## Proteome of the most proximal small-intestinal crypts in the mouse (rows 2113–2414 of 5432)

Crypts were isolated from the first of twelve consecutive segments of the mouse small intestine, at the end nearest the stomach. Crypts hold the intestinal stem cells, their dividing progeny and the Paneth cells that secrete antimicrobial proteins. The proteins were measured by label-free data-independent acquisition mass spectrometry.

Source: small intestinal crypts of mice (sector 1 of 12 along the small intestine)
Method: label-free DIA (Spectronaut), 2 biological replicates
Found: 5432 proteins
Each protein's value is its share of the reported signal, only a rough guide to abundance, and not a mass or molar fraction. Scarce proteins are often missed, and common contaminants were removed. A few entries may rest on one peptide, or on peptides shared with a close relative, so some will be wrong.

Dnajc10 – DnaJ homolog subfamily C member 10; 52 ppm
Clns1a – Methylosome subunit pICln; 52 ppm
Faf2 – FAS-associated factor 2; 52 ppm
Alcam – CD166 antigen; 52 ppm
Foxred1 – FAD-dependent oxidoreductase domain-containing protein 1; 52 ppm
Atp6v1f – V-type proton ATPase subunit F; 52 ppm
Ncoa5 – Nuclear receptor coactivator 5; 52 ppm
Nudt19 – Acyl-coenzyme A diphosphatase NUDT19; 52 ppm
Cpsf2 – Cleavage and polyadenylation specificity factor subunit 2; 52 ppm
Emc4 – ER membrane protein complex subunit 4; 52 ppm
Decr2 – Peroxisomal 2,4-dienoyl-CoA reductase [(3E)-enoyl-CoA-producing]; 52 ppm
Ppp1r12a – Protein phosphatase 1 regulatory subunit 12A; 52 ppm
Dynll1 – Dynein light chain 1, cytoplasmic; 52 ppm
Dnm1 – Dynamin-1; 52 ppm
Irf3 – Interferon regulatory factor 3; 52 ppm
Naa15 – N-alpha-acetyltransferase 15, NatA auxiliary subunit; 52 ppm
Imp3 – U3 small nucleolar ribonucleoprotein protein IMP3; 52 ppm
Hspa1b – Heat shock 70 kDa protein 1B; 52 ppm
Mboat7 – Membrane-bound acylglycerophosphatidylinositol O-acyltransferase MBOAT7; 52 ppm
Sbds – Ribosome maturation protein SBDS; 52 ppm
Dr1 – Protein Dr1; 52 ppm
Spink1 – Serine protease inhibitor Kazal-type 1; 51 ppm
Mri1 – Methylthioribose-1-phosphate isomerase; 51 ppm
Chmp1b1 – Charged multivesicular body protein 1B1; 51 ppm
Cherp – Calcium homeostasis endoplasmic reticulum protein; 51 ppm
Nmes1 – Normal mucosa of esophagus-specific gene 1 protein; 51 ppm
Nifk – MKI67 FHA domain-interacting nucleolar phosphoprotein; 51 ppm
Mien1 – Migration and invasion enhancer 1; 51 ppm
Exosc5 – Exosome complex component RRP46; 51 ppm
Bola1 – BolA-like protein 1; 51 ppm
Creg1 – Protein CREG1; 51 ppm
Gtf3c4 – General transcription factor 3C polypeptide 4; 51 ppm
Bcap31 – B-cell receptor-associated protein 31; 51 ppm
Ecsit – Evolutionarily conserved signaling intermediate in Toll pathway, mitochondrial; 51 ppm
Pfdn2 – Prefoldin subunit 2; 51 ppm
Nectin2 – Nectin-2; 51 ppm
Kdm1a – Lysine-specific histone demethylase 1A; 51 ppm
Mrps16 – Small ribosomal subunit protein bS16m; 51 ppm
Nqo1 – NAD(P)H dehydrogenase [quinone] 1; 51 ppm
Fndc3a – Fibronectin type-III domain-containing protein 3A; 51 ppm
Mrpl55 – Large ribosomal subunit protein mL55; 51 ppm
Slc67a1 – Solute carrier family 22 member 18; 51 ppm
Pfdn6 – Prefoldin subunit 6; 51 ppm
Cox20 – Cytochrome c oxidase assembly protein COX20, mitochondrial; 51 ppm
Dnajc2 – DnaJ homolog subfamily C member 2; 51 ppm
Uap1l1 – UDP-N-acetylhexosamine pyrophosphorylase-like protein 1; 51 ppm
Nif3l1 – NIF3-like protein 1; 51 ppm
Ifi35 – Interferon-induced 35 kDa protein homolog; 51 ppm
Arl6ip5 – PRA1 family protein 3; 51 ppm
Snap23 – Synaptosomal-associated protein 23; 51 ppm
Ddx27 – Probable ATP-dependent RNA helicase DDX27; 51 ppm
Gtf2i – General transcription factor II-I; 51 ppm
Slc5a1 – Sodium/glucose cotransporter 1; 51 ppm
Sart3 – Spliceosome associated factor 3, U4/U6 recycling protein; 50 ppm
Galnt1 – Polypeptide N-acetylgalactosaminyltransferase 1; 50 ppm
Flii – Protein flightless-1 homolog; 50 ppm
Ggact – Gamma-glutamylaminecyclotransferase; 50 ppm
Rdh12 – Retinol dehydrogenase 12; 50 ppm
Raver1 – Ribonucleoprotein PTB-binding 1; 50 ppm
Sf3b5 – Splicing factor 3B subunit 5; 50 ppm
Ykt6 – Synaptobrevin homolog YKT6; 50 ppm
Dhrs7 – Dehydrogenase/reductase SDR family member 7; 50 ppm
Coq6 – Ubiquinone biosynthesis monooxygenase COQ6, mitochondrial; 50 ppm
Bccip – BRCA2 and CDKN1A-interacting protein; 50 ppm
Smpd3 – Sphingomyelin phosphodiesterase 3; 50 ppm
Pnn – Pinin; 50 ppm
Nmral1 – NmrA-like family domain-containing protein 1; 50 ppm
Csrp2 – Cysteine and glycine-rich protein 2; 50 ppm
Naprt – Nicotinate phosphoribosyltransferase; 50 ppm
Pecr – Peroxisomal trans-2-enoyl-CoA reductase; 50 ppm
Rdh13 – Retinol dehydrogenase 13; 50 ppm
Exosc8 – Exosome complex component RRP43; 50 ppm
B3gnt3 – N-acetyllactosaminide beta-1,3-N-acetylglucosaminyltransferase 3; 50 ppm
Mpp2 – MAGUK p55 subfamily member 2; 50 ppm
Cfdp1 – Craniofacial development protein 1; 50 ppm
Pygb – Glycogen phosphorylase, brain form; 50 ppm
Des – Desmin; 50 ppm
Mad2l1 – Mitotic spindle assembly checkpoint protein MAD2A; 50 ppm
Dctn3 – Dynactin subunit 3; 49 ppm
Tomm5 – Mitochondrial import receptor subunit TOM5 homolog; 49 ppm
Pdzk1 – Na(+)/H(+) exchange regulatory cofactor NHE-RF3; 49 ppm
Sphk2 – Sphingosine kinase 2; 49 ppm
Ctc1 – CST complex subunit CTC1; 49 ppm
Ermp1 – Endoplasmic reticulum metallopeptidase 1; 49 ppm
Anxa5 – Annexin A5; 49 ppm
Akt1s1 – Proline-rich AKT1 substrate 1; 49 ppm
Etv6 – Transcription factor ETV6; 49 ppm
Vrk1 – Serine/threonine-protein kinase VRK1; 49 ppm
Fam3c – Protein FAM3C; 49 ppm
Pdk3 – [Pyruvate dehydrogenase (acetyl-transferring)] kinase isozyme 3, mitochondrial; 49 ppm
Ccny – Cyclin-Y; 49 ppm
Camk2d – Calcium/calmodulin-dependent protein kinase type II subunit delta; 49 ppm
Atp6v1e1 – V-type proton ATPase subunit E 1; 49 ppm
Ugt1a6 – UDP-glucuronosyltransferase 1A6; 49 ppm
Rfk – Riboflavin kinase; 49 ppm
Mrps10 – Small ribosomal subunit protein uS10m; 49 ppm
Gtpbp4 – GTP-binding protein 4; 49 ppm
Cideb – Lipid transferase CIDEB; 49 ppm
Sptlc1 – Serine palmitoyltransferase 1; 49 ppm
Lrpap1 – Alpha-2-macroglobulin receptor-associated protein; 49 ppm
Cars1 – Cysteine--tRNA ligase, cytoplasmic; 49 ppm
Fdps – Farnesyl pyrophosphate synthase; 49 ppm
Ap2a2 – AP-2 complex subunit alpha-2; 49 ppm
Tmem19 – Transmembrane protein 19; 49 ppm
Arhgap12 – Rho GTPase-activating protein 12; 49 ppm
Ogt – UDP-N-acetylglucosamine--peptide N-acetylglucosaminyltransferase 110 kDa subunit; 49 ppm
Coa7 – Cytochrome c oxidase assembly factor 7; 49 ppm
Bckdk – Branched-chain alpha-ketoacid dehydrogenase kinase; 48 ppm
Spint2 – Kunitz-type protease inhibitor 2; 48 ppm
Twf2 – Twinfilin-2; 48 ppm
Mpst – 3-mercaptopyruvate sulfurtransferase; 48 ppm
Rfc4 – Replication factor C subunit 4; 48 ppm
Impa2 – Inositol monophosphatase 2; 48 ppm
Sephs1 – Selenide, water dikinase 1; 48 ppm
Hexa – Beta-hexosaminidase subunit alpha; 48 ppm
Polr1c – DNA-directed RNA polymerases I and III subunit RPAC1; 48 ppm
Ncapg2 – Condensin-2 complex subunit G2; 48 ppm
Ppp2r2a – Serine/threonine-protein phosphatase 2A 55 kDa regulatory subunit B alpha isoform; 48 ppm
Tsen34 – tRNA-splicing endonuclease subunit Sen34; 48 ppm
Wdr12 – Ribosome biogenesis protein WDR12; 48 ppm
Septin9 – Septin-9; 48 ppm
Micos10 – MICOS complex subunit Mic10; 48 ppm
Prkaa1 – 5'-AMP-activated protein kinase catalytic subunit alpha-1; 48 ppm
Csnk2a1 – Casein kinase II subunit alpha; 48 ppm
Smim24 – Small integral membrane protein 24; 48 ppm
Gpaa1 – GPI-anchor transamidase component GPAA1; 48 ppm
Wdr77 – Methylosome protein WDR77; 48 ppm
Grsf1 – G-rich sequence factor 1; 48 ppm
Msl1 – Male-specific lethal 1 homolog; 48 ppm, detected in 1 of 2
Pcyt2 – Ethanolamine-phosphate cytidylyltransferase; 48 ppm
Ndufaf2 – NADH dehydrogenase [ubiquinone] 1 alpha subcomplex assembly factor 2; 48 ppm
Aaas – Aladin; 48 ppm
Smc2 – Structural maintenance of chromosomes protein 2; 48 ppm
Dnajc9 – DnaJ homolog subfamily C member 9; 48 ppm
Ctdnep1 – CTD nuclear envelope phosphatase 1; 48 ppm
Celsr2 – Cadherin EGF LAG seven-pass G-type receptor 2; 48 ppm
Echdc1 – Ethylmalonyl-CoA decarboxylase; 48 ppm
Slc35a3 – UDP-N-acetylglucosamine transporter; 48 ppm
Klf5 – Krueppel-like factor 5; 48 ppm
Dhrs11 – Dehydrogenase/reductase SDR family member 11; 48 ppm
Phpt1 – 14 kDa phosphohistidine phosphatase; 47 ppm
Nfyb – Nuclear transcription factor Y subunit beta; 47 ppm
Frg1 – Protein FRG1; 47 ppm
Vps26c – Vacuolar protein sorting-associated protein 26C; 47 ppm
Ubap2 – Ubiquitin-associated protein 2; 47 ppm
Pak4 – Serine/threonine-protein kinase PAK 4; 47 ppm
Lrp1 – Prolow-density lipoprotein receptor-related protein 1; 47 ppm
Isca2 – Iron-sulfur cluster assembly 2 homolog, mitochondrial; 47 ppm
Cox16 – Cytochrome c oxidase assembly protein COX16 homolog, mitochondrial; 47 ppm
Mfsd10 – Major facilitator superfamily domain-containing protein 10; 47 ppm
Eml2 – Echinoderm microtubule-associated protein-like 2; 47 ppm
Smad1 – Mothers against decapentaplegic homolog 1; 47 ppm
Ptpa – Serine/threonine-protein phosphatase 2A activator; 47 ppm
Rrp1b – Ribosomal RNA processing protein 1 homolog B; 47 ppm
Ncbp1 – Nuclear cap-binding protein subunit 1; 47 ppm
H1-2 – Histone H1.2; 47 ppm
Tmed2 – Transmembrane emp24 domain-containing protein 2; 47 ppm
Cd81 – CD81 antigen; 47 ppm
Uqcc1 – Ubiquinol-cytochrome c reductase complex assembly factor 1; 47 ppm
Smarcd2 – SWI/SNF-related matrix-associated actin-dependent regulator of chromatin subfamily D member 2; 47 ppm
Mcee – Methylmalonyl-CoA epimerase, mitochondrial; 47 ppm
Pde4dip – Myomegalin; 47 ppm
Wdr18 – WD repeat-containing protein 18; 47 ppm
Nsa2 – Ribosome biogenesis protein NSA2 homolog; 47 ppm
Stx4 – Syntaxin-4; 47 ppm
Coro7 – Coronin-7; 47 ppm
Slc1a5 – Neutral amino acid transporter B(0); 47 ppm
Abhd16a – Phosphatidylserine lipase ABHD16A; 46 ppm
Samhd1 – Deoxynucleoside triphosphate triphosphohydrolase SAMHD1; 46 ppm
Mrps14 – Small ribosomal subunit protein uS14m; 46 ppm
Casp8 – Caspase-8; 46 ppm
Asph – Aspartyl/asparaginyl beta-hydroxylase; 46 ppm
Kpna1 – Importin subunit alpha-5; 46 ppm
Septin2 – Septin-2; 46 ppm
Macrod1 – ADP-ribose glycohydrolase MACROD1; 46 ppm
Cnnm4 – Metal transporter CNNM4; 46 ppm
Suox – Sulfite oxidase, mitochondrial; 46 ppm
Opa3 – Optic atrophy 3 protein homolog; 46 ppm
Smarce1 – SWI/SNF-related matrix-associated actin-dependent regulator of chromatin subfamily E member 1; 46 ppm
Lamtor1 – Ragulator complex protein LAMTOR1; 46 ppm
Mov10 – Putative helicase MOV-10; 46 ppm
Lipt2 – Octanoyl-[acyl-carrier-protein]:protein N-octanoyltransferase LIPT2, mitochondrial; 46 ppm
Pdcd10 – Programmed cell death protein 10; 46 ppm
Ap3d1 – AP-3 complex subunit delta-1; 46 ppm
Eloc – Elongin-C; 46 ppm
Taf10 – Transcription initiation factor TFIID subunit 10; 46 ppm
Nup43 – Nucleoporin Nup43; 46 ppm
Slc30a7 – Zinc transporter 7; 46 ppm
Ptgr2 – Prostaglandin reductase 2; 46 ppm
Eci2 – Enoyl-CoA delta isomerase 2; 46 ppm
Grwd1 – Glutamate-rich WD repeat-containing protein 1; 46 ppm
Guk1 – Guanylate kinase; 46 ppm
Acot8 – Acyl-coenzyme A thioesterase 8; 46 ppm
A1cf – APOBEC1 complementation factor; 46 ppm
Slc22a1 – Solute carrier family 22 member 1; 46 ppm
Tmem14c – Transmembrane protein 14C; 46 ppm
Ptprk – Receptor-type tyrosine-protein phosphatase kappa; 46 ppm
Skic8 – Superkiller complex protein 8; 46 ppm
Ube2z – Ubiquitin-conjugating enzyme E2 Z; 46 ppm
Srsf10 – Serine/arginine-rich splicing factor 10; 46 ppm
Bnip1 – Vesicle transport protein SEC20; 46 ppm
Tmem30b – Cell cycle control protein 50B; 46 ppm
Nfib – Nuclear factor 1 B-type; 46 ppm
Zfpl1 – Zinc finger protein-like 1; 46 ppm
Vamp2 – Vesicle-associated membrane protein 2; 46 ppm
Pbrm1 – Protein polybromo-1; 45 ppm
Coasy – Bifunctional coenzyme A synthase; 45 ppm
Cfap65 – Cilia- and flagella-associated protein 65; 45 ppm
Nln – Neurolysin, mitochondrial; 45 ppm
Stub1 – E3 ubiquitin-protein ligase CHIP; 45 ppm
Heph – Hephaestin; 45 ppm
Micu2 – Calcium uptake protein 2, mitochondrial; 45 ppm
Kdsr – 3-ketodihydrosphingosine reductase; 45 ppm
Sh3pxd2a – SH3 and PX domain-containing protein 2A; 45 ppm
Sh3gl1 – Endophilin-A2; 45 ppm
Exosc7 – Exosome complex exonuclease RRP42; 45 ppm
Exosc2 – Exosome complex component RRP4; 45 ppm
Iscu – Iron-sulfur cluster assembly enzyme ISCU; 45 ppm
Lsr – Lipolysis-stimulated lipoprotein receptor; 45 ppm
Rrp15 – RRP15-like protein; 45 ppm
Rae1 – mRNA export factor; 45 ppm
Naxd – ATP-dependent (S)-NAD(P)H-hydrate dehydratase; 45 ppm
Mipep – Mitochondrial intermediate peptidase; 45 ppm
Rap1b – Ras-related protein Rap-1b; 45 ppm
Mfap1 – Microfibrillar-associated protein 1; 45 ppm
Mtch1 – Mitochondrial carrier homolog 1; 45 ppm
Hspa14 – Heat shock 70 kDa protein 14; 45 ppm
Memo1 – Protein MEMO1; 45 ppm
Fam3a – Protein FAM3A; 45 ppm
Ppp1r10 – Serine/threonine-protein phosphatase 1 regulatory subunit 10; 45 ppm
Trappc4 – Trafficking protein particle complex subunit 4; 45 ppm
Ppih – Peptidyl-prolyl cis-trans isomerase H; 45 ppm
Psmd7 – 26S proteasome non-ATPase regulatory subunit 7; 45 ppm
Cdk5 – Cyclin-dependent kinase 5; 45 ppm
Smap1 – Stromal membrane-associated protein 1; 45 ppm
Arfgap3 – ADP-ribosylation factor GTPase-activating protein 3; 45 ppm
Nudcd2 – NudC domain-containing protein 2; 45 ppm
Nup58 – Nucleoporin p58/p45; 45 ppm
Ctps1 – CTP synthase 1; 45 ppm
Thop1 – Thimet oligopeptidase; 45 ppm
Ccdc43 – Coiled-coil domain-containing protein 43; 45 ppm
Uhrf1 – E3 ubiquitin-protein ligase UHRF1; 45 ppm
Smarcc2 – SWI/SNF complex subunit SMARCC2; 44 ppm
Tcn2 – Transcobalamin-2; 44 ppm
Skp1 – S-phase kinase-associated protein 1; 44 ppm
Klc4 – Kinesin light chain 4; 44 ppm
Xrcc1 – DNA repair protein XRCC1; 44 ppm
Pof1b – Protein POF1B; 44 ppm
Gna13 – Guanine nucleotide-binding protein subunit alpha-13; 44 ppm
Pigs – GPI-anchor transamidase component PIGS; 44 ppm
Tyms – Thymidylate synthase; 44 ppm
Mrps11 – Small ribosomal subunit protein uS11m; 44 ppm
Polr1h – DNA-directed RNA polymerase I subunit RPA12; 44 ppm
Eny2 – Transcription and mRNA export factor ENY2; 44 ppm
Nudt2 – Bis(5'-nucleosyl)-tetraphosphatase [asymmetrical]; 44 ppm
Sars2 – Serine--tRNA ligase, mitochondrial; 44 ppm
Asf1a – Histone chaperone ASF1A; 44 ppm
Huwe1 – E3 ubiquitin-protein ligase HUWE1; 44 ppm
Numb – Protein numb homolog; 44 ppm
Gucy2c – Guanylyl cyclase C; 44 ppm
Ik – Protein Red; 44 ppm
Cbr4 – 3-oxoacyl-[acyl-carrier-protein] reductase; 44 ppm
Mrpl9 – Large ribosomal subunit protein bL9m; 44 ppm
Sf3b4 – Splicing factor 3B subunit 4; 44 ppm
Rnmt – mRNA cap guanine-N(7) methyltransferase; 44 ppm
Ndrg1 – Protein NDRG1; 44 ppm
Abcf2 – ATP-binding cassette sub-family F member 2; 44 ppm
Htatip2 – Protein HTATIP2; 44 ppm
Npc1l1 – NPC1-like intracellular cholesterol transporter 1; 44 ppm
Dnttip2 – Deoxynucleotidyltransferase terminal-interacting protein 2; 44 ppm
Grb7 – Growth factor receptor-bound protein 7; 44 ppm
Bysl – Bystin; 44 ppm
Coa6 – Cytochrome c oxidase assembly factor 6 homolog; 44 ppm
Slc12a7 – Solute carrier family 12 member 7; 44 ppm
Ppp4r3a – Serine/threonine-protein phosphatase 4 regulatory subunit 3A; 43 ppm
Arhgdib – Rho GDP-dissociation inhibitor 2; 43 ppm
Mettl8 – tRNA N(3)-cytidine methyltransferase METTL8, mitochondrial; 43 ppm
Imp4 – U3 small nucleolar ribonucleoprotein protein IMP4; 43 ppm
Cyp2c37 – Cytochrome P450 2C37; 43 ppm
Ghitm – Growth hormone-inducible transmembrane protein; 43 ppm
Trabd – TraB domain-containing protein; 43 ppm
Afdn – Afadin; 43 ppm
Rbm4 – RNA-binding protein 4; 43 ppm
Pals1 – Protein PALS1; 43 ppm
Hdac2 – Histone deacetylase 2; 43 ppm
Bcs1l – Mitochondrial chaperone BCS1; 43 ppm
Arl8b – ADP-ribosylation factor-like protein 8B; 43 ppm
Mbd2 – Methyl-CpG-binding domain protein 2; 43 ppm
Slc25a12 – Electrogenic aspartate/glutamate antiporter SLC25A12, mitochondrial; 43 ppm
Dtymk – Thymidylate kinase; 43 ppm
Wdr5 – WD repeat-containing protein 5; 43 ppm
Ythdf2 – YTH domain-containing family protein 2; 43 ppm
Prps1 – Ribose-phosphate pyrophosphokinase 1; 43 ppm
Pbk – Lymphokine-activated killer T-cell-originated protein kinase; 43 ppm
Adk – Adenosine kinase; 43 ppm
Gcg – Pro-glucagon; 43 ppm
Slc7a8 – Large neutral amino acids transporter small subunit 2; 43 ppm
Fads2 – Acyl-CoA 6-desaturase; 43 ppm
Gon7 – EKC/KEOPS complex subunit GON7; 43 ppm
Polr2b – DNA-directed RNA polymerase II subunit RPB2; 43 ppm
Mrpl48 – Large ribosomal subunit protein mL48; 43 ppm
Bend7 – BEN domain-containing protein 7; 43 ppm